**rpn-8 (26S proteasome regulatory subunit rpn-8), Neurospora crassa**

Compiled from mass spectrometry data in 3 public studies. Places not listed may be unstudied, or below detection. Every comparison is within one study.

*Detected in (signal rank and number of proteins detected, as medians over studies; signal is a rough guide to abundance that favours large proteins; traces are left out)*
* conidia: #480 of 3600 (1 study)
* mycelium: #590 of 3600 (1 study)
* cultured cells: #720 of 3200 (2 studies, 510 to 940)